# ACAT1 (Acetyl-CoA acetyltransferase, mitochondrial) in Homo sapiens (entries 1 to 259 of 1299)

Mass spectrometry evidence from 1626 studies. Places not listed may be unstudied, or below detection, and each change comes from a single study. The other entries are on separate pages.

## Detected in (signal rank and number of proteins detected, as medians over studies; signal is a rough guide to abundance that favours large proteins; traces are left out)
- kidney tubules; no. 25 of 5000 (1 study)
- right ventricle myocardium; no. 19 of 2600 (1 study)
- primary hepatocytes; no. 27 of 4900 (3 studies, 18 to 39)
- left ventricle myocardium; no. 20 of 2700 (3 studies, 18 to 72)
- kidney; no. 20 of 2700 (10 studies, middle half 14 to 37)
- hepatocytes; no. 27 of 3500 (7 studies, 17 to 79)
- kidney tubulointerstitium; no. 43 of 6800 (1 study)
- kidney cortex; no. 37 of 4600 (2 studies, 12 to 62)
- liver; no. 40 of 4700 (21 studies, middle half 26 to 50)
- ME-1 cells; no. 53 of 5800 (1 study)
- liver spheroids; no. 43 of 3700 (2 studies, 10 to 76)
- heart left ventricle; no. 43 of 3100 (5 studies, 29 to 73)
- left ventricle; no. 56 of 5000 (5 studies, 36 to 130)
- hepatocyte spheroids; no. 48 of 3200 (3 studies, 29 to 48)
- adrenal gland; no. 73 of 6300 (3 studies, 50 to 280)
- LP-1 cells; no. 83 of 8100 (1 study)
- jejunal enterocytes; no. 76 of 6200 (1 study)
- occipital artery; no. 68 of 4200 (1 study)
- retinal pigment epithelium; no. 94 of 7100 (1 study)
- RPMI-8226 cells; no. 78 of 4900 (3 studies, 76 to 190)
- 2-cell embryo; no. 92 of 6100 (1 study)
- germinal vesicle oocytes; no. 94 of 6000 (1 study)
- right atrium; no. 89 of 5200 (2 studies, 77 to 100)
- myocardium; no. 67 of 2800 (1 study)
- differentiated neural progenitor cells; no. 97 of 5900 (1 study)
- left atrium; no. 93 of 5300 (1 study)
- soleus muscle; no. 90 of 4700 (2 studies, 66 to 120)
- interventricular septum; no. 99 of 5400 (1 study)
- prostate tumor orthograft (Homo sapiens with Mus musculus); no. 78 of 3000 (1 study)
- adrenal medulla; no. 72 of 2400 (1 study)
- blastocyst; no. 120 of 5800 (1 study)
- VCaP cells; no. 120 of 6300 (2 studies, 76 to 170)
- tubulointerstitium; no. 58 of 1300 (1 study)
- heart; no. 80 of 2400 (6 studies, 54 to 190)
- OPM-2 cells; no. 150 of 8100 (1 study)
- temporal artery; no. 110 of 4200 (1 study)
- motor cortex; no. 94 of 3000 (1 study)
- HepaRG cells; no. 82 of 2200 (3 studies, 53 to 90)
- KMS-34 cells; no. 120 of 4700 (1 study)
- U1 cells (Homo sapiens with Human immunodeficiency virus 1); no. 150 of 6400 (1 study)
- LNCaP cells; no. 130 of 5000 (8 studies, middle half 100 to 220)
- oocytes; no. 81 of 1900 (1 study)
- proximal tubular epithelial cells; no. 160 of 6400 (1 study)
- PEO1 cells; no. 160 of 6300 (1 study)
- RH36 cells; no. 130 of 4300 (1 study)
- iPSC-derived retinal pigment epithelium; no. 180 of 7600 (1 study)
- valve interstitial cells; no. 180 of 7600 (1 study)
- right atrial appendage; no. 130 of 3900 (1 study)
- MEG-01 cells; no. 180 of 7300 (2 studies, 140 to 210)
- cultured breast cell line; no. 180 of 6900 (1 study)
- NCI-H660 cells; no. 210 of 9500 (1 study)
- left atrial appendage; no. 100 of 2200 (1 study)
- KBM-7 cells; no. 200 of 7500 (1 study)
- HEK293T cells (Homo sapiens with Severe acute respiratory syndrome coronavirus 2); no. 160 of 5200 (1 study)
- sperm; no. 130 of 3300 (8 studies, middle half 120 to 150)
- skeletal muscle; no. 110 of 2100 (17 studies, middle half 93 to 130)
- thoracic aorta; no. 190 of 6800 (1 study)
- liver microtissues; no. 85 of 1300 (1 study)
- adipocytes; no. 140 of 3700 (2 studies, 130 to 160)
- SK-N-BE(2) cells; no. 190 of 6600 (2 studies, 180 to 200)
- OCI-AML2 cells; no. 170 of 5200 (2 studies, 120 to 220)
- exocrine pancreas; no. 180 of 5800 (2 studies, 170 to 200)
- 293T cells (Homo sapiens with Severe acute respiratory syndrome coronavirus 2); no. 210 of 7600 (1 study)
- NCI-H929 cells; no. 230 of 8500 (1 study)
- pancreas; no. 150 of 3600 (6 studies, 80 to 800)
- jejunal mucosa; no. 200 of 6400 (1 study)
- NCI-H292 cells; no. 110 of 2000 (1 study)
- OV231 cells; no. 220 of 7200 (1 study)
- LS1034 cells; no. 240 of 7900 (1 study)
- pericytes; no. 220 of 6500 (1 study)
- Kasumi-1 cells; no. 180 of 4500 (3 studies, 99 to 240)
- exocrine pancreas parenchyma; no. 130 of 2500 (1 study)
- N/TERT-1 keratinocytes; no. 220 of 6900 (1 study)
- Hs 578T cells; no. 210 of 5800 (1 study)
- pancreatic islets; no. 190 of 4700 (3 studies, 110 to 210)
- gingival fibroblasts (Homo sapiens with Human alphaherpesvirus 1); no. 200 of 5200 (1 study)
- Caco-2 cells; no. 190 of 4500 (7 studies, 140 to 490)
- colon goblet cells; no. 230 of 6800 (1 study)
- Panc 10.05 cells; no. 210 of 5500 (1 study)
- bone marrow plasma cells; no. 200 of 4900 (2 studies)
- LNCaP AI cells; no. 230 of 6700 (1 study)
- prostate cancer cells; no. 240 of 7100 (3 studies, 70 to 320)
- pancreatic cancer cells; no. 230 of 6300 (3 studies, 160 to 590)
- PSN1 cells; no. 280 of 8900 (1 study)
- BE(2)-C cells; no. 220 of 5400 (2 studies, 140 to 310)
- AMO-1 cells; no. 190 of 3900 (2 studies, 170 to 210)
- Caco-2 cells (Homo sapiens with Severe acute respiratory syndrome coronavirus 2); no. 220 of 5100 (4 studies, 160 to 390)
- skeletal muscle fibers; no. 140 of 2200 (7 studies, 64 to 320)
- cerebellum; no. 190 of 3700 (5 studies, 61 to 380)
- SW48 cells; no. 180 of 3400 (1 study)
- diffuse intrinsic pontine glioma cells; no. 160 of 2600 (1 study)
- HepG2 cells; no. 240 of 5700 (22 studies, middle half 210 to 290)
- astrocytes (Homo sapiens with Human immunodeficiency virus 1 with Severe acute respiratory syndrome coronavirus 2); no. 240 of 5600 (1 study)
- HEK293A cells; no. 210 of 4400 (1 study)
- HCA2 fibroblasts; no. 140 of 2000 (1 study)
- NCM460 cells; no. 120 of 1300 (1 study)
- PLB-985 cells; no. 250 of 5900 (1 study)
- KG-1 cells; no. 260 of 6000 (1 study)
- HepAD38 cells; no. 220 of 4400 (1 study)
- peripheral blood AML blasts; no. 250 of 5500 (1 study)
- OCI-AML3 cells; no. 220 of 4300 (3 studies, 170 to 310)
- HEK293 Flp-In cells; no. 310 of 8400 (1 study)
- MIA PaCa-2 cells; no. 240 of 5100 (13 studies, middle half 210 to 360)
- BT12 cells; no. 160 of 2400 (1 study)
- RMG-1 cells; no. 170 of 2500 (1 study)
- 451Lu cells; no. 220 of 4000 (1 study)
- OVSAHO cells; no. 240 of 5000 (1 study)
- OCI-AML5 cells; no. 260 of 5900 (1 study)
- medulloblastoma; no. 300 of 7700 (2 studies, 250 to 360)
- liver metastasis; no. 290 of 7000 (1 study)
- brain; no. 210 of 3800 (5 studies, 120 to 310)
- ReN-derived astrocytes; no. 170 of 2300 (1 study)
- iris; no. 180 of 2800 (1 study)
- paraganglioma; no. 200 of 3500 (1 study)
- thyroid gland; no. 220 of 4000 (3 studies, 190 to 360)
- JeKo-1 cells; no. 260 of 5500 (1 study)
- gastric cancer cell lines; no. 300 of 7500 (1 study)
- pericytes (Homo sapiens with Severe acute respiratory syndrome coronavirus 2); no. 290 of 6500 (1 study)
- pericytes (Homo sapiens with Human immunodeficiency virus 1 with Severe acute respiratory syndrome coronavirus 2); no. 290 of 6500 (1 study)
- renal proximal tubular epithelial cells (Homo sapiens with BK polyomavirus); no. 310 of 7500 (1 study)
- medulla oblongata; no. 200 of 2900 (1 study)
- CD34+ hematopoietic stem/progenitor cells; no. 300 of 7000 (1 study)
- SW620 cells; no. 260 of 5000 (6 studies, 120 to 460)
- BLM cells; no. 320 of 7700 (1 study)
- ovarian clear cell carcinoma cells; no. 280 of 6100 (1 study)
- KG-1a cells; no. 280 of 6000 (1 study)
- renal proximal tubular epithelial cells; no. 320 of 7500 (1 study)
- cancer cell lines; no. 300 of 6900 (2 studies, 170 to 440)
- SW480 and SW620 cells; no. 220 of 3700 (1 study)
- LUHMES cells; no. 250 of 4700 (2 studies, 140 to 360)
- UMRC-2 cells; no. 180 of 2400 (1 study)
- triple-negative breast cancer cells; no. 180 of 2300 (1 study)
- HL-60 cells; no. 260 of 4600 (6 studies, 160 to 650)
- THP-1 cells (Homo sapiens with Semliki Forest virus); no. 270 of 4900 (1 study)
- hippocampal graft (Homo sapiens with Mus musculus); no. 330 of 7600 (1 study)
- SK-N-BE(2) cells (Homo sapiens with Human alphaherpesvirus 3); no. 290 of 5600 (1 study)
- Mono-Mac-6 cells; no. 300 of 6000 (1 study)
- T-REx-293 cells; no. 320 of 7100 (2 studies, 260 to 390)
- astrocytes (Homo sapiens with Severe acute respiratory syndrome coronavirus 2); no. 290 of 5600 (1 study)
- acute myeloid leukemia cells; no. 250 of 4300 (1 study)
- cultured cancer cells; no. 360 of 8300 (1 study)
- SK-N-BE(2)-C cells; no. 270 of 4700 (1 study)
- UT-7 cells; no. 300 of 5900 (1 study)
- HBLAK cells; no. 190 of 2400 (1 study)
- ML-2 cells; no. 300 of 5800 (1 study)
- HFF-1 cells (Homo sapiens with Human betaherpesvirus 5); no. 280 of 5100 (1 study)
- cervical squamous cell carcinoma cells; no. 320 of 6300 (1 study)
- BT40 cells; no. 270 of 4600 (1 study)
- D283 Med cells; no. 390 of 9600 (1 study)
- subcutaneous adipose tissue; no. 220 of 3100 (4 studies, 190 to 390)
- nasal mucosa; no. 200 of 2400 (2 studies, 190 to 200)
- GAMG cells; no. 340 of 7000 (2 studies, 130 to 540)
- lymphoma cell lines; no. 380 of 9100 (1 study)
- vertebra; no. 300 of 5700 (1 study)
- muscle-tendon tissue; no. 220 of 3000 (1 study)
- Huh7 xenograft tumor (Homo sapiens with Mus musculus); no. 270 of 4400 (1 study)
- MM6 cells; no. 310 of 5900 (1 study)
- Panc-1 cells; no. 300 of 5300 (9 studies, middle half 280 to 320)
- UPMM3 cells; no. 230 of 3200 (1 study)
- KM12C cells; no. 340 of 6800 (1 study)
- skeletal muscle myotubes; no. 240 of 3400 (2 studies)
- dorsolateral prefrontal cortex; no. 220 of 2800 (1 study)
- 293T cells; no. 300 of 5400 (2 studies, 190 to 410)
- KM12SM cells; no. 340 of 6700 (1 study)
- medulloblastoma tumor; no. 370 of 8300 (1 study)
- dentate gyrus; no. 290 of 4900 (1 study)
- Huh7 cells (Homo sapiens with Severe acute respiratory syndrome coronavirus 2); no. 320 of 5900 (2 studies, 260 to 380)
- SW1990 cells; no. 350 of 7000 (1 study)
- SUIT-2.028 cells; no. 170 of 1700 (1 study)
- peripheral blood leukemia cells; no. 310 of 5600 (3 studies, 300 to 350)
- testis; no. 260 of 3900 (2 studies, 200 to 320)
- bladder cancer cell lines; no. 290 of 4900 (1 study)
- type 1 skeletal muscle fibers; no. 180 of 1900 (1 study)
- hippocampus; no. 270 of 4100 (4 studies, 190 to 2400)
- CHLA-266 cells; no. 220 of 2700 (1 study)
- MM.1S cells; no. 310 of 5400 (7 studies, 160 to 520)
- SK-N-SH cells; no. 240 of 3300 (1 study)
- visceral adipose tissue; no. 200 of 2300 (3 studies, 200 to 340)
- osteoblasts; no. 360 of 7100 (1 study)
- small intestine epithelium; no. 130 of 890 (1 study)
- Flp-In T-REx 293 cells; no. 390 of 8300 (1 study)
- cultured adipocytes; no. 330 of 6000 (1 study)
- iPSC-derived macrophages; no. 290 of 4500 (4 studies, 98 to 360)
- OCI-Ly1 cells; no. 380 of 7900 (1 study)
- TT cells; no. 390 of 8100 (1 study)
- NCI-H1975 cells; no. 320 of 5500 (2 studies, 270 to 370)
- dermal microvascular endothelial cells; no. 350 of 6700 (2 studies, 340 to 370)
- MDA-MB-435 cells; no. 200 of 2000 (1 study)
- inner annulus fibrosus; no. 140 of 970 (1 study)
- skin-derived mast cells; no. 280 of 4100 (1 study)
- premotor cortex; no. 260 of 3700 (1 study)
- colon mucosa; no. 270 of 3700 (4 studies, 150 to 450)
- high-grade glioma; no. 260 of 3500 (2 studies, 240 to 270)
- RC-K8 cells; no. 390 of 7800 (1 study)
- SET-2 cells; no. 340 of 5900 (1 study)
- decidua; no. 190 of 1900 (1 study)
- NB1 cells; no. 400 of 8300 (2 studies, 230 to 580)
- Hep3B2.1-7 cells; no. 360 of 6600 (1 study)
- RS4;11 cells; no. 340 of 5800 (1 study)
- MOLM-13 cells; no. 310 of 4800 (4 studies, 130 to 620)
- leukemic stem/progenitor cells; no. 400 of 7800 (1 study)
- glioblastoma tumor; no. 250 of 3100 (1 study)
- KM12L4a cells; no. 340 of 5600 (1 study)
- amygdala; no. 190 of 1700 (1 study)
- HFFF2 cells; no. 370 of 6700 (1 study)
- HSMM-C3 cells; no. 290 of 4100 (1 study)
- pancreatic neuroendocrine neoplasm; no. 380 of 7000 (1 study)
- SKM-1 cells; no. 350 of 6000 (1 study)
- chronic lymphocytic leukemia cells; no. 280 of 3800 (3 studies, 200 to 650)
- Huh1 cells; no. 350 of 5900 (2 studies, 290 to 410)
- outer annulus fibrosus; no. 180 of 1500 (1 study)
- CD4+CCR6+ T cells; no. 320 of 5000 (1 study)
- Calu-3 cells; no. 400 of 7400 (2 studies, 170 to 620)
- DKFZ-BT40 cells; no. 350 of 5600 (1 study)
- TEX cells; no. 380 of 6800 (1 study)
- BT-549 cells; no. 360 of 5900 (4 studies, 190 to 640)
- SK-N-SH cells (Homo sapiens with Severe acute respiratory syndrome coronavirus 2); no. 320 of 4600 (1 study)
- Flp-In 293 cells; no. 410 of 7700 (1 study)
- HFFF2 cells (Homo sapiens with Human betaherpesvirus 5); no. 380 of 6800 (1 study)
- SNU-423 cells; no. 380 of 6600 (1 study)
- H292 cells; no. 190 of 1700 (1 study)
- A549-hACE2 cells; no. 380 of 6700 (1 study)
- patient-derived tumoroids; no. 380 of 6600 (1 study)
- middle temporal gyrus; no. 270 of 3200 (1 study)
- temporal lobe; no. 290 of 3800 (1 study)
- T47D cells; no. 310 of 4300 (8 studies, middle half 210 to 460)
- SU.86.86 cells; no. 430 of 7900 (1 study)
- CD8+ T cell clones; no. 260 of 2800 (1 study)
- skin tumor; no. 290 of 3500 (2 studies, 260 to 320)
- OMM2.5 cells; no. 280 of 3400 (1 study)
- osteosarcoma cells; no. 410 of 7100 (1 study)
- low-grade serous ovarian carcinoma cell lines; no. 360 of 5500 (1 study)
- UM-UC-3 cells; no. 310 of 4100 (2 studies, 160 to 460)
- Ewing sarcoma xenograft tumors (Homo sapiens with Mus musculus); no. 360 of 5600 (1 study)
- substantia nigra; no. 280 of 3200 (4 studies, 160 to 350)
- cerebral cortex; no. 360 of 5500 (5 studies, 160 to 420)
- RCC4 cells; no. 390 of 6300 (1 study)
- bone marrow leukemic blasts; no. 230 of 2200 (1 study)
- 1321N1 cells; no. 510 of 11000 (1 study)
- prefrontal cortex; no. 200 of 1600 (3 studies, 150 to 230)
- sensorimotor cortex; no. 280 of 3200 (1 study)
- mammary epithelial and breast cancer cell lines; no. 330 of 4300 (1 study)
- HAP1 cells; no. 420 of 7000 (12 studies, middle half 360 to 510)
- MDA-MB-415 cells; no. 320 of 4000 (1 study)
- SUIT-2 cells; no. 240 of 2300 (2 studies, 230 to 250)
- NCI-H2030 cells; no. 380 of 5600 (2 studies, 370 to 380)
- U-937 cells; no. 350 of 4900 (7 studies, 160 to 600)
- HLE-B3 cells; no. 340 of 4600 (1 study)
- EOL-1 cells; no. 380 of 5900 (1 study)
- colon; no. 330 of 4300 (9 studies, middle half 320 to 500)
- WM239A cells; no. 430 of 7200 (1 study)
- meningioma; no. 170 of 1100 (3 studies, 140 to 650)
- tumor; no. 400 of 6200 (1 study)
- HCCLM3 cells; no. 390 of 5800 (1 study)
- JJN-3 cells; no. 470 of 8400 (1 study)
- EGI-1 cells; no. 390 of 5800 (1 study)
- A549-hACE2 cells (Homo sapiens with Severe acute respiratory syndrome coronavirus 2); no. 420 of 6700 (1 study)
- SW1463 cells; no. 480 of 8600 (1 study)
- colon cancer cells; no. 400 of 6100 (1 study)